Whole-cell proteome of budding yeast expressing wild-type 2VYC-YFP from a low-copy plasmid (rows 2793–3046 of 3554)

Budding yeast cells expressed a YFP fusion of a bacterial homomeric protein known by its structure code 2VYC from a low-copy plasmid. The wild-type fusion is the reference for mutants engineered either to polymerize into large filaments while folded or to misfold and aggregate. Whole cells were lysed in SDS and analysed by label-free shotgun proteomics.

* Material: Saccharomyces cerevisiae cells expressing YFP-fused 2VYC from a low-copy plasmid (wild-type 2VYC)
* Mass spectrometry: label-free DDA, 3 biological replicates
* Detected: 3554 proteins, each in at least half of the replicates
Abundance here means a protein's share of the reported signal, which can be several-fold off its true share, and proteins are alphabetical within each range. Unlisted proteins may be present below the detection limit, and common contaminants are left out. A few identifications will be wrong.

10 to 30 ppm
* Tubulin-specific chaperone B (ALF1) [P53904]
* Arrestin-related trafficking adapter 3 (ALY2) [P47029]
* AP-2 complex subunit mu (APM4) [Q99186]
* AP-1 complex subunit sigma-1 (APS1) [P35181]
* Inositol polyphosphate multikinase (ARG82) [P07250]
* Activator of stress genes 1 (ASG1) [P40467]
* DASH complex subunit ASK1 (ASK1) [P35734]
* Autophagy-related protein 21 (ATG21) [Q02887]
* Sterol 3-beta-glucosyltransferase (ATG26) [Q06321]
* Cysteine protease ATG4 (ATG4) [P53867]
* Autophagy-related protein 8 (ATG8) [P38182]
* Iron-sulfur clusters transporter ATM1, mitochondrial (ATM1) [P40416]
* Protein BCH2 (BCH2) [P36122]
* SRR1-like protein BER1 (BER1) [Q06688]
* Protein BIG1 (BIG1) [P38813]
* 25S rRNA (uridine(2843)-N(3))-methyltransferase (BMT6) [Q12291]
* BolA-like protein 1 (BOL1) [Q3E793]
* BolA-like protein 2 (BOL2) [P53082]
* Beige protein homolog 1 (BPH1) [P25356]
* COMPASS component BRE2 (BRE2) [P43132]
* Pre-mRNA-splicing factor BRR1 (BRR1) [Q99177]
* Bud site selection protein 7 (BUD7) [Q08754]
* Ubiquitin ligase-binding protein BUL2 (BUL2) [Q03758]
* 5-demethoxyubiquinone hydroxylase, mitochondrial (CAT5) [P41735]
* Cytochrome B pre-mRNA-processing protein 2 (CBP2) [P03874]
* 3-oxoacyl-[acyl-carrier-protein] synthase homolog (CEM1) [P39525]
* Cytosolic Fe-S cluster assembly factor CFD1 (CFD1) [P40558]
* Chitin synthase 2 (CHS2) [P14180]
* Chaotic nuclear migration protein 67 (CNM67) [P53865]
* Cytochrome c oxidase assembly factor 3, mitochondrial (COA3) [Q3E7B2]
* Cytochrome c oxidase assembly factor 6 (COA6) [Q3E846]
* Ubiquinone biosynthesis O-methyltransferase, mitochondrial (COQ3) [P27680]
* Cytochrome c oxidase assembly protein COX11, mitochondrial (COX11) [P19516]
* Heme A synthase COX15 (COX15) [P40086]
* Cytochrome c oxidase copper chaperone (COX17) [Q12287]
* Cytochrome c oxidase assembly protein COX20, mitochondrial (COX20) [Q04935]
* Peptidyl-prolyl cis-trans isomerase B (CPR2) [P23285]
* Homeostatic regulator of DAG (CRM2) [Q12275]
* Mediator of RNA polymerase II transcription subunit 9 (CSE2) [P33308]
* Monopolin complex subunit CSM1 (CSM1) [P25651]
* Chromosome transmission fidelity protein 18 (CTF18) [P49956]
* CTD kinase subunit alpha (CTK1) [Q03957]
* Cold tolerance protein 1 (CTO1) [P25616]
* Copper transport protein CTR1 (CTR1) [P49573]
* Sporulation-specific chitinase 2 (CTS2) [Q06350]
* Cold sensitive U2 snRNA suppressor 1 (CUS1) [Q02554]
* Holocytochrome-c synthase (CYC3) [P06182]
* Oligo(A)/oligo(T)-binding protein (DAT1) [P13483]
* Protein DCG1 (DCG1) [P32460]
* DOCK-like protein 1 (DCK1) [Q06409]
* Phosphatase DCR2 (DCR2) [Q05924]
* Mannan endo-1,6-alpha-mannosidase DCW1 (DCW1) [P36091]
* DER1-like family member protein 1 (DFM1) [Q12743]
* E3 ubiquitin-protein ligase DMA1 (DMA1) [P38823]
* E3 ubiquitin-protein ligase DMA2 (DMA2) [P53924]
* DNA polymerase epsilon subunit C (DPB3) [P27344]
* DUB-associated factor 1 (DUF1) [Q99247]
* tRNA-dihydrouridine(20a/20b) synthase [NAD(P)+] (DUS4) [Q06063]
* Chromatin modification-related protein EAF5 (EAF5) [P39995]
* Protein ECM19 (ECM19) [Q06011]
* Pre-mRNA-splicing factor SLT11 (ECM2) [P38241]
* Protein-lysine N-methyltransferase EFM2 (EFM2) [P38347]
* Elongin-C (ELC1) [Q03071]
* Endoplasmic reticulum membrane protein complex subunit 10 (EMC10) [Q12025]
* Protein EMP46 (EMP46) [Q12396]
* Enhancer of polycomb-like protein 1 (EPL1) [P43572]
* Ergosterol biosynthetic protein 28 (ERG28) [P40030]
* Pre-rRNA-processing protein FHL1 (FHL1) [P39521]
* Flippase kinase 1 (FPK1) [P53739]
* Ferric/cupric reductase transmembrane component 1 (FRE1) [P32791]
* Small ribosomal subunit protein mS41 (FYV4) [P38783]
* Histone acetyltransferase GCN5 (GCN5) [Q03330]
* Anion/proton exchange transporter GEF1 (GEF1) [P37020]
* Genetic interactor of prohibitin 7, mitochondrial (GEP7) [P53171]
* Transcriptional activator/repressor GIS1 (GIS1) [Q03833]
* GPN-loop GTPase 3 (GPN3) [Q06543]
* Monothiol glutaredoxin-6 (GRX6) [Q12438]
* Glutaredoxin-8 (GRX8) [Q05926]
* GTPase-activating protein GYP1 (GYP1) [Q08484]
* Protein HIR2 (HIR2) [P32480]
* Histone deacetylase HOS3 (HOS3) [Q02959]
* Protein HOS4 (HOS4) [P40480]
* RING-box protein HRT1 (HRT1) [Q08273]
* Protein HSH49 (HSH49) [Q99181]
* Ubiquitin-like modifier HUB1 (HUB1) [Q6Q546]
* Protein IBD2 (IBD2) [P53892]
* Sugar utilization regulatory protein IMP2 (IMP2') [P32351]
* Inositol monophosphatase 2 (INM2) [Q05533]
* Polyphosphatidylinositol phosphatase INP52 (INP52) [P50942]
* J-type co-chaperone JAC1, mitochondrial (JAC1) [P53193]
* Nuclear fusion protein KAR5 (KAR5) [Q04746]
* Inositol phosphorylceramide synthase regulatory subunit KEI1 (KEI1) [Q06346]
* Biogenesis of lysosome-related organelles complex 1 subunit KXD1 (KXD1) [P53158]
* Clathrin adapter accessory protein LAA2 (LAA2) [P32788]
* Sphingoid long chain base kinase 5 (LCB5) [Q06147]
* Long chronological lifespan protein 2 (LCL2) [Q08045]
* Transcriptional regulatory protein LGE1 (LGE1) [Q02796]
* NAD(P)H-dependent FMN reductase LOT6 (LOT6) [Q07923]
* Protein MAK11 (MAK11) [P20484]
* Inner membrane mitoribosome receptor MBA1, mitochondrial (MBA1) [P38300]
* Transcription factor MBP1 (MBP1) [P39678]
* Malonyl CoA-acyl carrier protein transacylase, mitochondrial (MCT1) [Q12283]
* Methylthioribulose-1-phosphate dehydratase (MDE1) [P47095]
* ATP-dependent permease MDL1, mitochondrial (MDL1) [P33310]
* Mediator of RNA polymerase II transcription subunit 6 (MED6) [P38782]
* Mediator of RNA polymerase II transcription subunit 7 (MED7) [Q08278]
* Adenylyl-sulfate kinase (MET14) [Q02196]
* Homocysteine S-methyltransferase 1 (MHT1) [Q12525]
* MICOS complex subunit MIC12 (MIC12) [P38341]
* Transcriptional regulator MIT1 (MIT1) [P40002]
* Negative regulator of RAS-cAMP pathway (MKS1) [P34072]
* Alpha-1,3-mannosyltransferase MNT3 (MNT3) [P40549]
* Mitochondrial pyruvate carrier 1 (MPC1) [P53157]
* Serine/threonine-protein kinase MPS1 (MPS1) [P54199]
* Small ribosomal subunit protein bS6m (MRP17) [P28778]
* Large ribosomal subunit protein uL15m (MRPL10) [P36520]
* Large ribosomal subunit protein mL41 (MRPL27) [P36526]
* Large ribosomal subunit protein bL31m (MRPL36) [P36531]
* Large ribosomal subunit protein mL53 (MRPL44) [P19956]
* Small ribosomal subunit protein uS12m (MRPS12) [P53732]
* Small ribosomal subunit protein bS16m (MRPS16) [Q02608]
* Mitochondrial RNA-splicing protein MRS1 (MRS1) [P07266]
* Morphogenesis-related protein MSB1 (MSB1) [P21339]
* Histone-binding protein MSI1 (MSI1) [P13712]
* Threonine--tRNA ligase, mitochondrial (MST1) [P07236]
* Mitochondrial transcription factor 1 (MTF1) [P14908]
* Splicing factor MUD2 (MUD2) [P36084]
* Mitochondrial zinc maintenance protein 1, mitochondrial (MZM1) [Q03429]
* Putative N-terminal acetyltransferase 2 (NAT2) [P37293]
* Nucleoporin NDC1 (NDC1) [P32500]
* Inner kinetochore subunit NKP1 (NKP1) [Q12493]
* Nicotinamide/nicotinic acid mononucleotide adenylyltransferase 2 (NMA2) [P53204]
* Nucleolar protein 19 (NOP19) [P53317]
* Phosphatidylglycerol/phosphatidylinositol transfer protein (NPC2) [Q12408]
* Non-structural maintenance of chromosome element 3 (NSE3) [Q05541]
* Protein NSG1 (NSG1) [P38837]
* Stress response protein NST1 (NST1) [P53935]
* Pre-mRNA-splicing factor NTC20 (NTC20) [P38302]
* Nucleoporin NUP42 (NUP42) [P49686]
* Nucleus-vacuole junction protein 1 (NVJ1) [P38881]
* Origin recognition complex subunit 3 (ORC3) [P54790]
* Protease A inhibitor 3 (PAI3) [P01094]
* Protein PCF11 (PCF11) [P39081]
* PHO85 cyclin-6 (PCL6) [P40038]
* Pyruvate decarboxylase isozyme 3 (PDC6) [P26263]
* ATP-dependent permease PDR15 (PDR15) [Q04182]
* Peflin (PEF1) [P53238]
* Protein PET54 (PET54) [P10834]
* Peroxisomal membrane protein PEX17 (PEX17) [P40155]
* Peroxisomal ATPase PEX6 (PEX6) [P33760]
* Phosphatidylglycerol phospholipase C (PGC1) [Q08959]
* Transcriptional regulatory protein PHO23 (PHO23) [P50947]
* CDP-diacylglycerol--inositol 3-phosphatidyltransferase (PIS1) [P06197]
* Ribonucleases P/MRP protein subunit POP6 (POP6) [P53218]
* Serine/threonine-protein phosphatase PP-Z1 (PPZ1) [P26570]
* Actin-regulating kinase PRK1 (PRK1) [P40494]
* Pre-mRNA-splicing factor PRP11 (PRP11) [Q07350]
* Pre-mRNA-splicing factor 18 (PRP18) [P33411]
* Pre-mRNA-processing factor 31 (PRP31) [P49704]
* Pre-mRNA-processing factor 39 (PRP39) [P39682]
* DNA replication complex GINS protein PSF1 (PSF1) [Q12488]
* Cell wall mannoprotein PST1 (PST1) [Q12355]
* mRNA-binding protein PUF2 (PUF2) [Q12221]
* Peroxisomal protein 2 (PXP2) [P47148]
* Regulator of V-ATPase in vacuolar membrane protein 1 (RAV1) [P47104]
* Transcriptional regulatory protein RCO1 (RCO1) [Q04779]
* Respiratory growth induced protein 1 (RGI1) [P40043]
* Guanine nucleotide exchange factor subunit RGP1 (RGP1) [P16664]
* Serine/threonine-protein kinase RIM15 (RIM15) [P43565]
* Ribonuclease H2 subunit A (RNH201) [P53942]
* Large ribosomal subunit protein eL37B (RPL37B) [P51402]
* Large ribosomal subunit protein uL6A (RPL9A) [P05738]
* 26S proteasome regulatory subunit RPN14 (RPN14) [P53196]
* rRNA biogenesis protein RRP36 (RRP36) [Q12481]
* Chromatin structure-remodeling complex subunit RSC1 (RSC1) [P53236]
* Pre-mRNA-splicing factor RSE1 (RSE1) [Q04693]
* Retrograde regulation protein 3 (RTG3) [P38165]
* NEDD8-like protein RUB1 (RUB1) [Q03919]
* Alpha-agglutinin (SAG1) [P20840]
* Protein SAN1 (SAN1) [P22470]
* Putative guanine nucleotide-exchange factor SED4 (SED4) [P25365]
* SAGA complex subunit SGF29 (SGF29) [P25554]
* SNF1 protein kinase subunit beta-1 (SIP1) [P32578]
* Membrane-anchored lipid-binding protein SIP3 (SIP3) [P38717]
* Superkiller protein 7 (SKI7) [Q08491]
* Transcription factor SKN7 (SKN7) [P38889]
* Transcription regulatory protein SNF12 (SNF12) [P53628]
* SWI/SNF chromatin-remodeling complex subunit SNF5 (SNF5) [P18480]
* 23 kDa U4/U6.U5 small nuclear ribonucleoprotein component (SNU23) [Q12368]
* U1 small nuclear ribonucleoprotein component SNU71 (SNU71) [P53207]
* Pyridoxal 5'-phosphate synthase subunit SNZ1 (SNZ1) [Q03148]
* Protein SOK2 (SOK2) [P53438]
* Kinetochore protein SPC24 (SPC24) [Q04477]
* Spindle pole body component SPC97 (SPC97) [P38863]
* Sporulation-specific protein 12 (SPO12) [P17123]
* Protein SPP41 (SPP41) [P38904]
* Protein SPT2 (SPT2) [P06843]
* General transcription and DNA repair factor IIH helicase/translocase subunit XPB/SSL2 (SSL2) [Q00578]
* RNA polymerase II subunit A C-terminal domain phosphatase SSU72 (SSU72) [P53538]
* Serine/threonine-protein kinase STE11 (STE11) [P23561]
* Sphingolipid C4-hydroxylase SUR2 (SUR2) [P38992]
* SWR1-complex protein 5 (SWC5) [P38326]
* SWI/SNF global transcription activator complex subunit SWP82 (SWP82) [P43554]
* Protein SYC1 (SYC1) [Q08553]
* Protein SYG1 (SYG1) [P40528]
* Transcription initiation factor TFIID subunit 8 (TAF8) [Q03750]
* TPR repeat-containing protein associated with Hsp90 (TAH1) [P25638]
* Type 2A phosphatase-associated protein 42 (TAP42) [Q04372]
* TRAPP-associated protein TCA17 (TCA17) [P32613]
* Topoisomerase I damage affected protein 2 (TDA2) [P40045]
* Protein TED1 (TED1) [P40533]
* tRNA(His) guanylyltransferase (THG1) [P53215]
* Mitochondrial import inner membrane translocase subunit TIM22 (TIM22) [Q12328]
* Transcriptional regulatory protein TOD6 (TOD6) [P34219]
* cAMP-dependent protein kinase type 3 (TPK3) [P05986]
* Polyamine transporter 3 (TPO3) [Q06451]
* Protein TRI1 (TRI1) [Q05024]
* Trafficking protein particle complex II-specific subunit 130 (TRS130) [Q03660]
* Mitochondrial fusion and transport protein UGO1 (UGO1) [Q03327]
* Transcriptional regulatory protein UME6 (UME6) [P39001]
* Uracil-DNA glycosylase (UNG1) [P12887]
* Uridine kinase (URK1) [P27515]
* U6 snRNA phosphodiesterase 1 (USB1) [Q12208]
* U3 small nucleolar RNA-associated protein 18 (UTP18) [P40362]
* Protein virilizer (VIR1) [P53185]
* Vacuolar protein sorting-associated protein 33 (VPS33) [P20795]
* Protein YAE1 (YAE1) [P47118]
* Clathrin coat assembly protein AP180B (YAP1802) [P53309]
* YAP1-binding protein 2 (YBP2) [P53169]
* Probable thioesterase YBR096W (YBR096W) [P38256]
* UPF0357 protein YCL012C (YCL012C) [Q8J0M4]
* SERF-like protein YDL085C-A (YDL085C-A) [Q3E7B7]
* D-ribulokinase YDR109C (YDR109C) [Q04585]
* Uncharacterized protein YDR476C (YDR476C) [Q03362]
* Sterol esterase 1 (YEH1) [Q07804]
* Uncharacterized protein YEL043W (YEL043W) [P32618]
* ATP-dependent kinase YFH7 (YFH7) [P43591]
* Probable transcriptional regulatory protein HAH1 (YGR021W) [P53212]
* Uncharacterized protein YGR126W (YGR126W) [P53274]
* Uncharacterized protein YGR127W (YGR127W) [P53275]
* Uncharacterized protein YGR237C (YGR237C) [P50089]
* Putative methyltransferase YGR283C (YGR283C) [P53336]
* Uncharacterized protein YHR097C (YHR097C) [P38809]
* MIP18 family protein YHR122W (YHR122W) [P38829]
* Protein transport protein YIF1 (YIF1) [P53845]
* Uncharacterized protein YJL016W (YJL016W) [P47072]
* Uncharacterized protein YKR015C (YKR015C) [P36111]
* Obg-like ATPase homolog (YLF2) [P38746]
* Uncharacterized protein YLR407W (YLR407W) [Q06070]
* Uncharacterized protein YNL165W (YNL165W) [P53891]
* RDS3 complex subunit 10 (YSF3) [P0C074]
* Protein ZDS1 (ZDS1) [P50111]
* Protein ZDS2 (ZDS2) [P54786]
* Zinc-regulated transporter 3 (ZRT3) [P34240]